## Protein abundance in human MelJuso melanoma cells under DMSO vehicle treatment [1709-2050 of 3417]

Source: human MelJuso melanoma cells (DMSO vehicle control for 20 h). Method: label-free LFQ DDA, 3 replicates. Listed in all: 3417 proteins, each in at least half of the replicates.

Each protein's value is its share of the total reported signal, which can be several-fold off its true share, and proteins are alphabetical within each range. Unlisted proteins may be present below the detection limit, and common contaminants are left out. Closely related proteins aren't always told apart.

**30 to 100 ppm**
AAAS (Aladin)
AASDHPPT (L-aminoadipate-semialdehyde dehydrogenase-phosphopantetheinyl transferase)
AATF (Protein AATF)
ABRACL (Costars family protein ABRACL)
ACACA (Acetyl-CoA carboxylase 1)
ACSL4 (Long-chain-fatty-acid--CoA ligase 4)
AHCTF1 (Protein ELYS)
AK1 (Adenylate kinase isoenzyme 1)
AKAP8 (A-kinase anchor protein 8)
ALDH1B1 (Aldehyde dehydrogenase X, mitochondrial)
AP3D1 (AP-3 complex subunit delta-1)
AP3S1 (AP-3 complex subunit sigma-1)
ARF6 (ADP-ribosylation factor 6)
ARL3 (ADP-ribosylation factor-like protein 3)
ARPC5L (Actin-related protein 2/3 complex subunit 5-like protein)
ATAD3B (ATPase family AAA domain-containing protein 3B)
ATL2 (Atlastin-2)
ATP5F1EP2/ATP5F1E (ATP synthase subunit epsilon-like protein, mitochondrial)
ATP5PF (ATP synthase peripheral stalk subunit F6, mitochondrial)
ATP6V1E1 (V-type proton ATPase subunit E 1)
ATP6V1G1 (V-type proton ATPase subunit G 1)
BCAP29 (B-cell receptor-associated protein 29)
BCAS2 (Pre-mRNA-splicing factor SPF27)
BLM (RecQ-like DNA helicase BLM)
BUD31 (Protein BUD31 homolog)
CAB39 (Calcium-binding protein 39)
CALB2 (Calretinin)
CAMK2D (Calcium/calmodulin-dependent protein kinase type II subunit delta)
CAPS (Calcyphosin)
CBX1 (Chromobox protein homolog 1)
CD47 (Leukocyte surface antigen CD47)
CDC73 (Parafibromin)
CDK11B/CDK11A (Cyclin-dependent kinase 11B)
CDK2AP1/CDK2AP2 (Cyclin-dependent kinase 2-associated protein 1)
CDK7 (Cyclin-dependent kinase 7)
CEMIP2 (Cell surface hyaluronidase CEMIP2)
CEP192 (Centrosomal protein of 192 kDa)
CHAMP1 (Chromosome alignment-maintaining phosphoprotein 1)
CHCHD2/CHCHD2P9 (Coiled-coil-helix-coiled-coil-helix domain-containing protein 2)
CHCHD4 (Mitochondrial intermembrane space import and assembly protein 40)
CHERP (Calcium homeostasis endoplasmic reticulum protein)
CHMP4B (Charged multivesicular body protein 4b)
CHP1 (Calcineurin B homologous protein 1)
CISD1 (CDGSH iron-sulfur domain-containing protein 1)
CLEC16A (Protein CLEC16A)
CLNS1A (Methylosome subunit pICln)
CLPB (Mitochondrial disaggregase)
CLPTM1 (Putative lipid scramblase CLPTM1)
CMAS (N-acylneuraminate cytidylyltransferase)
CMSS1 (Protein CMSS1)
COA3 (Cytochrome c oxidase assembly factor 3 homolog, mitochondrial)
COPS8 (COP9 signalosome complex subunit 8)
COX20 (Cytochrome c oxidase assembly protein COX20, mitochondrial)
COX6A1 (Cytochrome c oxidase subunit 6A1, mitochondrial)
CPNE1 (Copine-1)
CSK (Tyrosine-protein kinase CSK)
CSNK1A1 (Casein kinase I isoform alpha)
CSTF1 (Cleavage stimulation factor subunit 1)
CTSZ (Cathepsin Z)
CUL2 (Cullin-2)
CUL3 (Cullin-3)
CUTA (Protein CutA)
CWF19L1 (CWF19-like protein 1)
CYFIP2 (Cytoplasmic FMR1-interacting protein 2)
CZIB (CXXC motif containing zinc binding protein)
DBI (Acyl-CoA-binding protein)
DCTPP1 (dCTP pyrophosphatase 1)
DCUN1D5 (DCN1-like protein 5)
DHODH (Dihydroorotate dehydrogenase (quinone), mitochondrial)
DHPS (Deoxyhypusine synthase)
DHX38 (Pre-mRNA-splicing factor ATP-dependent RNA helicase PRP16)
DNAJC2 (DnaJ homolog subfamily C member 2)
DNAJC9 (DnaJ homolog subfamily C member 9)
DNTTIP2 (Deoxynucleotidyltransferase terminal-interacting protein 2)
DRAP1 (Dr1-associated corepressor)
DYNC1I2 (Cytoplasmic dynein 1 intermediate chain 2)
EHBP1L1 (EH domain-binding protein 1-like protein 1)
EIF2B2 (Translation initiation factor eIF2B subunit beta)
ELAC2 (Zinc phosphodiesterase ELAC protein 2)
EMC2 (ER membrane protein complex subunit 2)
ENSA (Alpha-endosulfine)
EPS8 (Epidermal growth factor receptor kinase substrate 8)
ERLIN1 (Erlin-1)
EXOSC4 (Exosome complex component RRP41)
EXOSC5 (Exosome complex component RRP46)
EXOSC8 (Exosome complex component RRP43)
FAM50A (Protein FAM50A)
FAM98B (Protein FAM98B)
FIS1 (Mitochondrial fission 1 protein)
FLOT2 (Flotillin-2)
FOSL1 (Fos-related antigen 1)
FRG1 (Protein FRG1)
GBA1 (Lysosomal acid glucosylceramidase)
GCFC2 (Intron Large complex component GCFC2)
GEMIN4 (Gem-associated protein 4)
GFUS (GDP-L-fucose synthase)
GIPC1 (PDZ domain-containing protein GIPC1)
GIT1 (ARF GTPase-activating protein GIT1)
GPATCH4 (G patch domain-containing protein 4)
GRSF1 (G-rich sequence factor 1)
GSDMD (Gasdermin-D)
GSR (Glutathione reductase, mitochondrial)
GSTM1 (Glutathione S-transferase Mu 1)
GTF3C1 (General transcription factor 3C polypeptide 1)
GYG1 (Glycogenin-1)
H1-1 (Histone H1.1)
HARS2 (Histidine--tRNA ligase, mitochondrial)
HDGFL2 (Hepatoma-derived growth factor-related protein 2)
HEXA (Beta-hexosaminidase subunit alpha)
HIBCH (3-hydroxyisobutyryl-CoA hydrolase, mitochondrial)
HLA-C (HLA class I histocompatibility antigen, C alpha chain)
HSD17B11 (Estradiol 17-beta-dehydrogenase 11)
HSPA14 (Heat shock 70 kDa protein 14)
IDH2 (Isocitrate dehydrogenase [NADP], mitochondrial)
IGF2R (Cation-independent mannose-6-phosphate receptor)
ILK (Scaffold protein ILK)
INF2 (Inverted formin-2)
IPO11 (Importin-11)
ITGAV (Integrin alpha-V)
ITPR3 (Inositol 1,4,5-trisphosphate-gated calcium channel ITPR3)
IVD (Isovaleryl-CoA dehydrogenase, mitochondrial)
JPT2 (Jupiter microtubule associated homolog 2)
KIF2A (Kinesin-like protein KIF2A)
KIFC1 (Kinesin-like protein KIFC1)
KMT2D (Histone-lysine N-methyltransferase 2D)
LAMTOR1 (Ragulator complex protein LAMTOR1)
LDLR (Low-density lipoprotein receptor)
LGALS3 (Galectin-3)
LLPH (Protein LLP homolog)
LNPEP (Leucyl-cystinyl aminopeptidase)
LRPAP1 (Alpha-2-macroglobulin receptor-associated protein)
LSM3 (U6 snRNA-associated Sm-like protein LSm3)
LSM6 (U6 snRNA-associated Sm-like protein LSm6)
LSM8 (U6 snRNA-associated Sm-like protein LSm8)
LYSMD2 (LysM and putative peptidoglycan-binding domain-containing protein 2)
MAGEA10 (Melanoma-associated antigen 10)
MAGEC2 (Melanoma-associated antigen C2)
MAP1S (Microtubule-associated protein 1S)
MAPK3 (Mitogen-activated protein kinase 3)
MBNL1 (Muscleblind-like protein 1)
MEAK7 (MTOR-associated protein MEAK7)
MICAL3 ([F-actin]-monooxygenase MICAL3)
MICOS10 (MICOS complex subunit MIC10)
MICOS13 (MICOS complex subunit MIC13)
MRPL1 (Large ribosomal subunit protein uL1m)
MRPL14 (Large ribosomal subunit protein uL14m)
MRPL15 (Large ribosomal subunit protein uL15m)
MRPL16 (Large ribosomal subunit protein uL16m)
MRPL17 (Large ribosomal subunit protein bL17m)
MRPL21 (Large ribosomal subunit protein bL21m)
MRPL22 (Large ribosomal subunit protein uL22m)
MRPL24 (Large ribosomal subunit protein uL24m)
MRPL28 (Large ribosomal subunit protein bL28m)
MRPL3 (Large ribosomal subunit protein uL3m)
MRPL38 (Large ribosomal subunit protein mL38)
MRPL39 (Large ribosomal subunit protein mL39)
MRPL43 (Large ribosomal subunit protein mL43)
MRPL45 (Large ribosomal subunit protein mL45)
MRPL46 (Large ribosomal subunit protein mL46)
MRPL47 (Large ribosomal subunit protein uL29m)
MRPL49 (Large ribosomal subunit protein mL49)
MRPL9 (Large ribosomal subunit protein bL9m)
MRPS18B (Small ribosomal subunit protein mS40)
MRPS2 (Small ribosomal subunit protein uS2m)
MRPS23 (Small ribosomal subunit protein mS23)
MRPS25 (Small ribosomal subunit protein mS25)
MRPS26 (Small ribosomal subunit protein mS26)
MRPS30 (Large ribosomal subunit protein mL65)
MRPS31 (Small ribosomal subunit protein mS31)
MT-ATP8 (ATP synthase F(0) complex subunit 8)
MT-CO1 (Cytochrome c oxidase subunit 1)
MTX2 (Metaxin-2)
MYCBP (c-Myc-binding protein)
MYL1/MYL3 (Myosin light chain 1/3, skeletal muscle isoform)
MYO18A (Unconventional myosin-XVIIIa)
MYO1E (Unconventional myosin-Ie)
NCEH1 (Neutral cholesterol ester hydrolase 1)
NDRG1 (Protein NDRG1)
NDUFA12 (NADH dehydrogenase [ubiquinone] 1 alpha subcomplex subunit 12)
NDUFA5 (NADH dehydrogenase [ubiquinone] 1 alpha subcomplex subunit 5)
NDUFAF2 (NADH dehydrogenase [ubiquinone] 1 alpha subcomplex assembly factor 2)
NDUFB3 (NADH dehydrogenase [ubiquinone] 1 beta subcomplex subunit 3)
NDUFB8 (NADH dehydrogenase [ubiquinone] 1 beta subcomplex subunit 8, mitochondrial)
NDUFS4 (NADH dehydrogenase [ubiquinone] iron-sulfur protein 4, mitochondrial)
NDUFS7 (NADH dehydrogenase [ubiquinone] iron-sulfur protein 7, mitochondrial)
NDUFS8 (NADH dehydrogenase [ubiquinone] iron-sulfur protein 8, mitochondrial)
NDUFV2 (NADH dehydrogenase [ubiquinone] flavoprotein 2, mitochondrial)
NELFB (Negative elongation factor B)
NIPSNAP2 (Protein NipSnap homolog 2)
NKRF (NF-kappa-B-repressing factor)
NLE1 (Notchless protein homolog 1)
NMD3 (60S ribosomal export protein NMD3)
NOL10 (Nucleolar protein 10)
NOL7 (U3 small nucleolar RNA-associated protein NOL7)
NOP10 (H/ACA ribonucleoprotein complex subunit 3)
NPC2 (NPC intracellular cholesterol transporter 2)
NPM3 (Nucleoplasmin-3)
NRAS/HRAS (GTPase NRas)
NRDC (Nardilysin)
NSDHL (Sterol-4-alpha-carboxylate 3-dehydrogenase, decarboxylating)
NT5E (5'-nucleotidase)
NUBP1 (Cytosolic Fe-S cluster assembly factor NUBP1)
NUP50 (Nuclear pore complex protein Nup50)
OGFR (Opioid growth factor receptor)
OSTC (Oligosaccharyltransferase complex subunit OSTC)
P3H1 (Prolyl 3-hydroxylase 1)
PBRM1 (Protein polybromo-1)
PCNP (PEST proteolytic signal-containing nuclear protein)
PDE4DIP (Myomegalin)
PDE8A (High affinity cAMP-specific and IBMX-insensitive 3',5'-cyclic phosphodiesterase 8A)
PDS5B (Sister chromatid cohesion protein PDS5 homolog B)
PDXK (Pyridoxal kinase)
PFKL (ATP-dependent 6-phosphofructokinase, liver type)
PHC2 (Polyhomeotic-like protein 2)
PHF6 (PHD finger protein 6)
PIN4 (Peptidyl-prolyl cis-trans isomerase NIMA-interacting 4)
PKN2 (Serine/threonine-protein kinase N2)
PLAUR (Urokinase plasminogen activator surface receptor)
PODXL (Podocalyxin)
POGZ (Pogo transposable element with ZNF domain)
POLD1 (DNA polymerase delta catalytic subunit)
POLDIP3 (Polymerase delta-interacting protein 3)
POR (NADPH--cytochrome P450 reductase)
PPAN (Suppressor of SWI4 1 homolog)
PPID (Peptidyl-prolyl cis-trans isomerase D)
PPIF (Peptidyl-prolyl cis-trans isomerase F, mitochondrial)
PPIL1 (Peptidyl-prolyl cis-trans isomerase-like 1)
PPP1R7 (Protein phosphatase 1 regulatory subunit 7)
PPP1R8 (Nuclear inhibitor of protein phosphatase 1)
PRAF2 (PRA1 family protein 2)
PRKAA1 (5'-AMP-activated protein kinase catalytic subunit alpha-1)
PRKAG1 (5'-AMP-activated protein kinase subunit gamma-1)
PRNP (Major prion protein)
PRP4K (Serine/threonine-protein kinase PRP4 homolog)
PRPF38A (Pre-mRNA-splicing factor 38A)
PRPS1 (Ribose-phosphate pyrophosphokinase 1)
PRPSAP2 (Phosphoribosyl pyrophosphate synthase-associated protein 2)
PSME4 (Proteasome activator complex subunit 4)
PTGES2 (Prostaglandin E synthase 2)
PTPN12 (Tyrosine-protein phosphatase non-receptor type 12)
PUM1 (Pumilio homolog 1)
PURA (Transcriptional activator protein Pur-alpha)
PWP1 (Periodic tryptophan protein 1 homolog)
PYM1 (Partner of Y14 and mago)
QSOX2 (Sulfhydryl oxidase 2)
RAB29 (Ras-related protein Rab-7L1)
RAB35 (Ras-related protein Rab-35)
RAB3GAP2 (Rab3 GTPase-activating protein non-catalytic subunit)
RAD23A (UV excision repair protein RAD23 homolog A)
RBIS (Ribosomal biogenesis factor)
RBM22 (Pre-mRNA-splicing factor RBM22)
RBM34 (RNA-binding protein 34)
RBX1 (E3 ubiquitin-protein ligase RBX1)
RCL1 (RNA 3'-terminal phosphate cyclase-like protein)
REXO2 (Oligoribonuclease, mitochondrial)
RHOG (Rho-related GTP-binding protein RhoG)
RNMT (mRNA cap guanine-N(7) methyltransferase)
RPL29 (Large ribosomal subunit protein eL29)
RPP30 (Ribonuclease P protein subunit p30)
RRP7A (Ribosomal RNA-processing protein 7 homolog A)
SARS2 (Serine--tRNA ligase, mitochondrial)
SDHC (Succinate dehydrogenase cytochrome b560 subunit, mitochondrial)
SEC61G (Protein transport protein Sec61 subunit gamma)
SEC63 (Translocation protein SEC63 homolog)
SEH1L (Nucleoporin SEH1)
SERPINB8 (Serpin B8)
SHMT1 (Serine hydroxymethyltransferase, cytosolic)
SIGMAR1 (Sigma non-opioid intracellular receptor 1)
SIN3A (Paired amphipathic helix protein Sin3a)
SLC4A7 (Sodium bicarbonate cotransporter 3)
SMARCB1 (SWI/SNF-related matrix-associated actin-dependent regulator of chromatin subfamily B member 1)
SMARCD1 (SWI/SNF-related matrix-associated actin-dependent regulator of chromatin subfamily D member 1)
SNRPB2 (U2 small nuclear ribonucleoprotein B'')
SNX3 (Sorting nexin-3)
SNX6 (Sorting nexin-6)
SOD2 (Superoxide dismutase [Mn], mitochondrial)
SOX10 (Transcription factor SOX-10)
SPCS3 (Signal peptidase complex subunit 3)
SRPK1 (SRSF protein kinase 1)
SRSF11 (Serine/arginine-rich splicing factor 11)
SSR3 (Translocon-associated protein subunit gamma)
STAT3 (Signal transducer and activator of transcription 3)
STK24 (Serine/threonine-protein kinase 24)
STUB1 (E3 ubiquitin-protein ligase CHIP)
SUCLA2 (Succinate--CoA ligase [ADP-forming] subunit beta, mitochondrial)
SUMO1 (Small ubiquitin-related modifier 1)
SUN2 (SUN domain-containing protein 2)
SURF6 (Surfeit locus protein 6)
SYMPK (Symplekin)
SYPL1 (Synaptophysin-like protein 1)
TBC1D15 (TBC1 domain family member 15)
TBL1XR1 (F-box-like/WD repeat-containing protein TBL1XR1)
TBL2 (Transducin beta-like protein 2)
TGFBRAP1 (Transforming growth factor-beta receptor-associated protein 1)
TGOLN2 (Trans-Golgi network integral membrane protein 2)
THBS1 (Thrombospondin-1)
THEM6 (Protein THEM6)
THOC1 (THO complex subunit 1)
THOC5 (THO complex subunit 5)
THOP1 (Thimet oligopeptidase)
THYN1 (Thymocyte nuclear protein 1)
TIMM13 (Mitochondrial import inner membrane translocase subunit Tim13)
TJP2 (Tight junction protein 2)
TM9SF2 (Transmembrane 9 superfamily member 2)
TM9SF4 (Transmembrane 9 superfamily member 4)
TMA16 (Translation machinery-associated protein 16)
TMCO1 (Calcium load-activated calcium channel)
TMED4 (Transmembrane emp24 domain-containing protein 4)
TMEM205 (Transmembrane protein 205)
TMEM214 (Transmembrane protein 214)
TMEM245 (Transmembrane protein 245)
TMX4 (Thioredoxin-related transmembrane protein 4)
TNKS1BP1 (182 kDa tankyrase-1-binding protein)
TNPO2 (Transportin-2)
TOMM20 (Mitochondrial import receptor subunit TOM20 homolog)
TP53BP1 (TP53-binding protein 1)
TPP1 (Tripeptidyl-peptidase 1)
TRIR (Telomerase RNA component interacting RNase)
TRMT1 (tRNA (guanine(26)-N(2))-dimethyltransferase)
TRMT6 (tRNA (adenine(58)-N(1))-methyltransferase non-catalytic subunit TRM6)
TUBAL3 (Tubulin alpha chain-like 3)
TUBB2B (Tubulin beta-2B chain)
UBA3 (NEDD8-activating enzyme E1 catalytic subunit)
UBE2C (Ubiquitin-conjugating enzyme E2 C)
UBE2Z (Ubiquitin-conjugating enzyme E2 Z)
UBE3A (Ubiquitin-protein ligase E3A)
UBQLN2 (Ubiquilin-2)
UHRF1 (E3 ubiquitin-protein ligase UHRF1)
UNC45A (Protein unc-45 homolog A)
UROD (Uroporphyrinogen decarboxylase)
USP15 (Ubiquitin carboxyl-terminal hydrolase 15)
UTP3 (Something about silencing protein 10)
UTRN (Utrophin)
VPS28 (Vacuolar protein sorting-associated protein 28 homolog)
WDR26 (WD repeat-containing protein 26)
WDR5 (WD repeat-containing protein 5)
YARS2 (Tyrosine--tRNA ligase, mitochondrial)
YME1L1 (ATP-dependent zinc metalloprotease YME1L1)
YTHDF2 (YTH domain-containing family protein 2)
ZC3H15 (Zinc finger CCCH domain-containing protein 15)
ZC3H4 (Zinc finger CCCH domain-containing protein 4)
ZFHX4 (Zinc finger homeobox protein 4)